# Rattus norvegicus Annexin (Anxa13)

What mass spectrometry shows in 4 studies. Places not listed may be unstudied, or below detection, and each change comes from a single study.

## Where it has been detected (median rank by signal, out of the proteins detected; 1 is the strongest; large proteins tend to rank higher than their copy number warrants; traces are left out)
urine; #230 of 1900 (1 study)
glomerulus; #890 of 6200 (1 study)
kidney tubules; #1000 of 5900 (1 study)
kidney; #1600 of 6500 (2 studies, 1500 to 1700)
colon; #920 of 1800 (1 study)
testis; #2900 of 5600 (1 study)

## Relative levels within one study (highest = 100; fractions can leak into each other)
kidney 100, testis 44

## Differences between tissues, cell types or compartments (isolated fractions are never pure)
lung vs kidney [Rattus norvegicus]: quantified only in kidney (n=4)
testis vs kidney [Rattus norvegicus]: 2.1-fold lower (n=4)